## Homo sapiens RB1, Retinoblastoma-associated protein (entries 1 to 250 of 751)

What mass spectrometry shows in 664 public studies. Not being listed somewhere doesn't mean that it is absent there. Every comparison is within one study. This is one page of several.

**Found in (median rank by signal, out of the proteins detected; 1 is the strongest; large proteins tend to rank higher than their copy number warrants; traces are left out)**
• NALM-6 cells | #230 of 8100 (1 study)
• MDA-MB-231-LM2 cells | #240 of 5600 (1 study)
• MOLT-4 cells | #300 of 5600 (2 studies, 300 to 310)
• SEM cells | #450 of 8100 (1 study)
• EBC-1 cells | #430 of 7100 (1 study)
• LM2 cells | #480 of 7400 (1 study)
• RS4;11 cells | #460 of 5800 (1 study)
• U1 cells (Homo sapiens with Human immunodeficiency virus 1) | #520 of 6400 (1 study)
• giant cell tumor of bone cells | #630 of 7000 (1 study)
• ML-2 cells | #570 of 5800 (1 study)
• 1BR3-hTERT cells | #730 of 7400 (1 study)
• 143B cells | #600 of 4500 (1 study)
• JJN-3 cells | #860 of 8400 (1 study)
• K029A cells | #790 of 6600 (1 study)
• MEL202 R625G-DEG cells | #870 of 7900 (1 study)
• ovarian clear cell carcinoma cells | #760 of 6100 (1 study)
• SNU-C5 cells (Homo sapiens with Escherichia coli) | #950 of 9100 (1 study)
• Jurkat cells | #700 of 5000 (18 studies, middle half 480 to 890)
• D283 Med cells | #1000 of 9600 (1 study)
• PL-21 cells | #830 of 5700 (1 study)
• SNU-C5 cells | #990 of 8000 (1 study)
• T-ALL cells | #770 of 4800 (2 studies, 740 to 800)
• HaCaT cells (Homo sapiens with Human alphaherpesvirus 1) | #850 of 5800 (1 study)
• HFFF2 cells (Homo sapiens with Human betaherpesvirus 5) | #980 of 6800 (1 study)
• fibroblasts (Homo sapiens with Murine respirovirus) | #1000 of 7300 (1 study)
• mammary epithelial and breast cancer cell lines | #800 of 4300 (1 study)
• brain organoids (Homo sapiens with Oropouche virus) | #880 of 5200 (1 study)
• LP-1 cells | #1100 of 8100 (1 study)
• U937 cells | #900 of 5400 (6 studies, 470 to 2400)
• JeKo-1 cells | #930 of 5500 (1 study)
• KBM-7 cells | #1100 of 7500 (1 study)
• fibroblasts (Homo sapiens with Human betaherpesvirus 5) | #1000 of 6900 (1 study)
• TEX cells | #1000 of 6800 (1 study)
• NCI-H1568 cells | #1100 of 7200 (1 study)
• bone marrow plasma cells | #990 of 5900 (1 study)
• HFFF-TERT fibroblasts (Homo sapiens with Human betaherpesvirus 5) | #1100 of 7000 (2 studies, 1000 to 1100)
• KM12L4a cells | #980 of 5600 (1 study)
• T2 cells | #900 of 4700 (1 study)
• low-grade serous ovarian cancer cells | #780 of 3400 (1 study)
• HPB-ALL cells | #760 of 3200 (1 study)
• BT-20 cells | #1200 of 8100 (1 study)
• SIG-M5 cells | #1000 of 5800 (1 study)
• HFFF-TERT fibroblasts (Homo sapiens with Vaccinia virus) | #1200 of 6900 (2 studies, 1100 to 1300)
• P12-ICHIKAWA cells | #810 of 3300 (1 study)
• SK-MEL-147 cells | #1300 of 8000 (1 study)
• HEL92.1.7 cells | #1100 of 5800 (1 study)
• Huh7 cells (Homo sapiens with MERS coronavirus) | #1200 of 6900 (1 study)
• OCI-AML5 cells | #1100 of 5900 (1 study)
• KG-1 cells | #1100 of 6000 (1 study)
• SKM-1 cells | #1100 of 6000 (1 study)
• HL-60 cells | #1100 of 5500 (4 studies, 840 to 1300)
• CHME3 cells | #950 of 3800 (1 study)
• EOL-1 cells | #1200 of 5900 (1 study)
• LS180 cells | #1600 of 11000 (1 study)
• NB4 cells | #1200 of 6000 (1 study)
• PLB-985 cells | #1200 of 5900 (1 study)
• KARPAS-45 cells | #930 of 3400 (1 study)
• KG-1a cells | #1300 of 6000 (1 study)
• HAP1 cells | #1400 of 7000 (12 studies, middle half 1100 to 1800)
• renal proximal tubular epithelial cells | #1400 of 7500 (1 study)
• OCI-AML2 cells | #1200 of 5200 (2 studies, 1100 to 1200)
• renal proximal tubular epithelial cells (Homo sapiens with BK polyomavirus) | #1400 of 7500 (1 study)
• iPSC-derived neuronal cells | #1500 of 7600 (1 study)
• Huh7 cells (Homo sapiens with SARS coronavirus) | #1300 of 6500 (1 study)
• A549 cells (Homo sapiens with Simian adenovirus Y25 with Severe acute respiratory syndrome coronavirus 2) | #1400 of 6400 (1 study)
• RKO cells | #1400 of 6500 (6 studies, 880 to 2500)
• SW1463 cells | #1600 of 8600 (1 study)
• MOLM-13 cells | #1500 of 7600 (2 studies, 950 to 2000)
• THP-1 cells | #1300 of 5900 (12 studies, middle half 1200 to 1900)
• iPSC-derived astrocytes (Homo sapiens with JC polyomavirus) | #1500 of 7600 (1 study)
• lymphoblastoid cells | #1000 of 3600 (2 studies, 800 to 1300)
• RC-K8 cells | #1500 of 7800 (1 study)
• HFFF-TERT fibroblasts | #1500 of 6900 (2 studies, 1400 to 1500)
• BLM cells | #1500 of 7700 (1 study)
• HCT-15 cells | #1300 of 5400 (1 study)
• fibroblasts (Homo sapiens with human cytomegalovirus) | #1400 of 6600 (1 study)
• MCF7 and T47D cells | #1500 of 7400 (1 study)
• CCRF-CEM cells | #1100 of 3600 (1 study)
• OPM-2 cells | #1600 of 8100 (1 study)
• iPSC-derived retinal pigment epithelium | #1600 of 7600 (1 study)
• PEER cells | #1100 of 3400 (1 study)
• SW1990 cells | #1600 of 7000 (1 study)
• SET-2 cells | #1500 of 5900 (1 study)
• KM12 cells | #1400 of 5500 (2 studies, 820 to 2000)
• Hs 766T cells | #880 of 2100 (1 study)
• TIG-3 cells | #1600 of 6700 (1 study)
• SU.86.86 cells | #1700 of 7900 (1 study)
• Ramos cells | #1300 of 4500 (5 studies, 1000 to 1700)
• UM-UC-3 cells | #1300 of 4100 (2 studies, 1100 to 1500)
• neural progenitor cells | #1700 of 7300 (3 studies, 430 to 1900)
• ARPE-19 cells | #1800 of 8300 (1 study)
• GP2d cells | #1600 of 6200 (1 study)
• 1321N1 cells | #2100 of 11000 (1 study)
• SD-1 cells | #1600 of 5700 (1 study)
• NB1 cells | #1900 of 8300 (2 studies, 800 to 3000)
• Patu-T cells | #1100 of 2800 (1 study)
• SUP-T1 cells | #1100 of 2700 (2 studies, 830 to 1400)
• Kasumi-1 cells | #1400 of 4500 (3 studies, 1300 to 1700)
• 293T cells | #1900 of 7600 (1 study)
• Huh7 cells (Homo sapiens with Severe acute respiratory syndrome coronavirus 2) | #1900 of 7600 (1 study)
• 293T cells (Homo sapiens with Severe acute respiratory syndrome coronavirus 2) | #1900 of 7600 (1 study)
• T47D cells | #1600 of 5600 (5 studies, 510 to 3400)
• Mono-Mac-6 cells | #1700 of 6000 (1 study)
• cancer cell lines | #1800 of 6900 (2 studies, 1500 to 2200)
• urothelial cells | #2000 of 7500 (1 study)
• SK-MEL-28 cells | #2400 of 11000 (1 study)
• embryoid bodies | #2000 of 7200 (1 study)
• SW480 cells | #1900 of 6900 (7 studies, 1400 to 2900)
• T24 cells | #1800 of 5700 (3 studies, 940 to 2600)
• hTERT RPE-1 cells | #2000 of 7100 (3 studies, 1100 to 2200)
• WM239A cells | #2000 of 7200 (1 study)
• SH-SY5Y cells | #2000 of 7500 (12 studies, middle half 1400 to 2400)
• LS1034 cells | #2100 of 7900 (1 study)
• urothelial cells (Homo sapiens with BK polyomavirus) | #2100 of 7500 (1 study)
• cultured cancer cells | #2200 of 8300 (1 study)
• bladder cancer cell lines | #1700 of 4900 (1 study)
• cultured breast cell line | #2000 of 6900 (1 study)
• 22Rv1 cells | #1900 of 6300 (4 studies, 1200 to 2700)
• telencephalic organoids | #1900 of 5900 (1 study)
• kidney tubular epithelial cells | #2300 of 9200 (1 study)
• ME-1 cells | #1900 of 5800 (1 study)
• SK-BR-3 cells | #1800 of 5600 (3 studies, 770 to 2300)
• MOLT-16 cells | #1400 of 3400 (1 study)
• A549-hACE2 cells (Homo sapiens with Severe acute respiratory syndrome coronavirus 2) | #2000 of 6700 (1 study)
• luminal progenitor cells | #1900 of 5800 (1 study)
• NCI-H929 cells | #2300 of 8500 (1 study)
• MFM223 and MDA-MB-231 cells | #2100 of 6900 (1 study)
• SCC13 cells | #1600 of 4400 (1 study)
• A673 cells | #1900 of 5900 (2 studies, 1000 to 2800)
• SKOV3-IP1 cells | #2000 of 6300 (1 study)
• UT-7 cells | #1900 of 5900 (1 study)
• colorectal cancer organoids | #2000 of 6300 (2 studies, 950 to 3000)
• iPSC-derived neural cells | #2300 of 8300 (1 study)
• HT-29 cells | #2200 of 7500 (5 studies, 760 to 3300)
• LX-2 cells | #2200 of 7300 (2 studies, 2100 to 2200)
• bone marrow mesenchymal stem cells | #2100 of 7100 (1 study)
• Calu-3 cells (Homo sapiens with Severe acute respiratory syndrome coronavirus 2) | #2200 of 7400 (4 studies, 1500 to 4600)
• MDA-MB-231 cells | #1900 of 5200 (26 studies, middle half 1300 to 2300)
• HPAC cells | #2000 of 6100 (1 study)
• A549-hACE2 cells | #2100 of 6700 (1 study)
• HT-1080 cells | #1800 of 5000 (5 studies, 730 to 2900)
• Hs 578T cells | #2000 of 5600 (2 studies, 900 to 3000)
• A549 cells (Homo sapiens with Influenza A virus) | #2400 of 8600 (3 studies, 1800 to 5300)
• LOUCY cells | #1600 of 3600 (1 study)
• Flp-In T-REx 293 cells | #2400 of 8300 (1 study)
• MelJuSo cells | #2200 of 6700 (1 study)
• Caco-2 cells (Homo sapiens with Severe acute respiratory syndrome coronavirus 2) | #2300 of 7400 (1 study)
• Burkitt lymphoma tumor | #1800 of 4900 (1 study)
• Ewing sarcoma xenograft tumors (Homo sapiens with Mus musculus) | #2000 of 5600 (1 study)
• U251 cells | #2200 of 6600 (2 studies, 1600 to 2700)
• LNCaP AI cells | #2200 of 6700 (1 study)
• MV4-11 cells | #2100 of 6300 (6 studies, 1000 to 2600)
• OKF6/TERT1 cells | #1700 of 4100 (1 study)
• U2OS cells | #2200 of 6500 (14 studies, middle half 1600 to 3100)
• HFF-1 cells (Homo sapiens with Human betaherpesvirus 5) | #1900 of 5100 (1 study)
• HLE-B3 cells | #1800 of 4600 (1 study)
• A375 cells | #2100 of 6100 (11 studies, middle half 1400 to 2800)
• OCI-AML3 cells | #2000 of 5200 (2 studies, 1800 to 2100)
• SCaBER cells | #2000 of 5400 (1 study)
• OCI cells | #1500 of 2900 (1 study)
• MDA-MB-435 cells | #1200 of 2000 (1 study)
• dermal microvascular endothelial cells | #2300 of 6700 (2 studies, 2200 to 2300)
• HCT116 cells | #2100 of 5900 (26 studies, middle half 1800 to 2500)
• SU-DIPGXIII cells | #1400 of 2600 (1 study)
• T cells | #1800 of 4400 (5 studies, 560 to 2500)
• THP-1 cells (Homo sapiens with Semliki Forest virus) | #2000 of 4900 (1 study)
• HEL cells | #2100 of 5500 (1 study)
• CD34+ hematopoietic stem/progenitor cells | #2400 of 7000 (1 study)
• KM12SM cells | #2300 of 6700 (1 study)
• BE(2)-C cells | #2100 of 5400 (2 studies, 1900 to 2300)
• fibroblasts | #2400 of 7300 (3 studies, 1000 to 4600)
• mesangial cells | #2400 of 6800 (1 study)
• peripheral blood leukemia cells | #2100 of 5600 (3 studies, 1900 to 2700)
• gastric cancer cell lines | #2500 of 7500 (1 study)
• tumor | #2300 of 6200 (1 study)
• AML cells | #2200 of 6000 (3 studies, 500 to 4500)
• liver sinusoidal endothelial cells | #2400 of 6800 (1 study)
• Huh7 cells | #2500 of 7600 (7 studies, 1100 to 4900)
• HPNE cells | #2000 of 4900 (1 study)
• MEG-01 cells | #2500 of 7300 (2 studies, 2300 to 2600)
• B-ALL cells | #1200 of 1800 (1 study)
• C-28/I2 cells | #1800 of 3800 (1 study)
• EGI-1 cells | #2300 of 5800 (1 study)
• MO3.13 cells | #1700 of 3200 (1 study)
• THP-1 macrophages (Homo sapiens with Vaccinia virus) | #2600 of 7200 (1 study)
• pleura | #2300 of 5500 (1 study)
• A375R cells | #2300 of 5600 (1 study)
• ovarian carcinoma | #2000 of 4400 (1 study)
• LS174T cells | #2100 of 4700 (2 studies)
• lymphoma cell lines | #2900 of 9100 (1 study)
• neural stem cells | #2800 of 8400 (2 studies, 2300 to 3300)
• SK-OV-3 cells | #2100 of 4800 (3 studies, 1800 to 2600)
• Ewing sarcoma cells | #2600 of 7300 (1 study)
• head and neck squamous cell carcinoma tumor | #2900 of 9200 (1 study)
• RPTEC/TERT1 cells | #1800 of 3300 (2 studies, 1700 to 1900)
• vertebra bone marrow | #2300 of 5400 (1 study)
• SW620 cells | #2500 of 6700 (4 studies, 1800 to 3700)
• HaCaT cells | #2400 of 5800 (5 studies, 860 to 3300)
• CD8+ CAR-T cells | #2500 of 6400 (1 study)
• AsPC-1 cells | #2600 of 6700 (1 study)
• SNU-423 cells | #2600 of 6600 (1 study)
• medulloblastoma | #2800 of 7700 (2 studies, 2300 to 3200)
• sputum | #1600 of 2600 (1 study)
• blood neutrophils | #2000 of 3900 (2 studies, 1700 to 2300)
• SK-MEL-239 cells | #2200 of 4700 (1 study)
• H460 cells | #2600 of 6500 (1 study)
• osteoblasts | #2700 of 7100 (1 study)
• melanoma | #2800 of 7400 (2 studies, 1600 to 4000)
• RMG-1 cells | #1600 of 2500 (1 study)
• Flp-In 293 cells | #2800 of 7700 (1 study)
• skin fibroblasts | #2200 of 4500 (3 studies, 2000 to 2200)
• SUM159PT cells | #2400 of 5600 (5 studies, 590 to 3000)
• NCI-H292 cells | #2500 of 6000 (1 study)
• THP-1 macrophages | #2400 of 5500 (6 studies, 2200 to 3300)
• peripheral blood mononuclear cells | #2600 of 5900 (3 studies, 2300 to 3700)
• Mast97 cells | #3100 of 8700 (1 study)
• A431 cells | #3000 of 8000 (2 studies, 2000 to 3900)
• Capan-2 cells | #2300 of 4900 (1 study)
• SK-N-SH cells (Homo sapiens with Severe acute respiratory syndrome coronavirus 2) | #2300 of 4600 (1 study)
• iPSC-derived microglia | #2800 of 6700 (2 studies, 1700 to 3800)
• SK-N-BE(2) cells | #2700 of 6600 (2 studies, 2100 to 3300)
• BT-474 cells | #2600 of 5800 (4 studies, 790 to 3200)
• MAST109 cells | #3200 of 8700 (1 study)
• BJ-5ta cells | #2700 of 6400 (1 study)
• OECM-1 cells | #2800 of 6700 (1 study)
• MRC-5 cells | #2400 of 4700 (2 studies, 1800 to 2900)
• RPMI-8226 cells | #2700 of 6200 (2 studies, 1900 to 3600)
• peripheral blood AML blasts | #2600 of 5500 (1 study)
• embryonic stem cells | #3100 of 8100 (4 studies, 1600 to 4800)
• Caco-2 cells | #2900 of 6800 (3 studies, 2200 to 4200)
• OE19 cells | #2000 of 3200 (1 study)
• H1299 cells | #3000 of 7500 (2 studies, 3000 to 3100)
• Panc 10.05 cells | #2600 of 5500 (1 study)
• GAMG cells | #3000 of 7000 (2 studies, 2900 to 3000)
• medulloblastoma tumor | #3200 of 8300 (1 study)
• LN-229 cells | #1900 of 2900 (1 study)
• MD55A3 cells | #3100 of 7700 (1 study)
• foreskin fibroblasts | #3100 of 7200 (1 study)
• PSN1 cells | #3400 of 8900 (1 study)
• MCF10A cells | #3100 of 7200 (5 studies, 550 to 3500)
• A549 cells (Homo sapiens with Influenza B virus) | #2700 of 5300 (1 study)
• KGN cells | #2100 of 3500 (1 study)
• brain endothelial cells | #3400 of 8500 (1 study)
• HFF-1 cells | #2700 of 5400 (3 studies, 2500 to 6100)
• MCF-7 cells | #3000 of 6700 (16 studies, middle half 1900 to 3600)
• RPE1 cells | #2500 of 4600 (3 studies, 2100 to 2600)
• leukemic stem/progenitor cells | #3200 of 7800 (1 study)
• hESC-derived organoids | #3100 of 7200 (1 study)
• MIA PaCa-2 cells | #2900 of 6100 (7 studies, 1400 to 3700)
• MNT-1 cells | #2800 of 5800 (2 studies, 1500 to 4100)